Rattus norvegicus Armh3 – Armadillo-like helical domain containing 3

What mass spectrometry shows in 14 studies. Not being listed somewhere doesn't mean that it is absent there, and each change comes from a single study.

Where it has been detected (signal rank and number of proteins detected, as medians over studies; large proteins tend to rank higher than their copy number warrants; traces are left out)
INS-1E cells — no. 2700 of 10000 (1 study)
trigeminal ganglion — no. 1900 of 4800 (1 study)
spinal cord — no. 3000 of 6700 (2 studies, 1700 to 4200)
neurointermediate lobe of pituitary — no. 3000 of 6800 (1 study)
primitive heart tube — no. 3300 of 7100 (1 study)
heart primordium — no. 3500 of 7200 (1 study)
heart — no. 3800 of 6500 (2 studies, 3100 to 4400)
liver — no. 3500 of 5600 (2 studies, 2500 to 4500)
hippocampus — no. 4200 of 8000 (3 studies, 3300 to 5000)
cultured neuronal cells — no. 3900 of 6300 (1 study)
frontal cortex — no. 4500 of 6700 (1 study)

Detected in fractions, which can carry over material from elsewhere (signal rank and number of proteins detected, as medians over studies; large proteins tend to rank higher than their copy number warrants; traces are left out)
INS-1E cells, cytoplasm — no. 1600 of 6800 (1 study)

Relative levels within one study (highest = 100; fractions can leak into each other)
fractions of INS-1E cells: cytoplasm 100, whole 51, membranes 26, nucleus 6

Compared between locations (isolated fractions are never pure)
cytoplasm vs total lysate, in Rattus norvegicus INS-1E cells: 1.5-fold higher (n=3)
membrane fraction vs total lysate, in Rattus norvegicus INS-1E cells: 2.3-fold lower (n=3)
nucleus vs total lysate, in Rattus norvegicus INS-1E cells: 7.2-fold lower (n=3)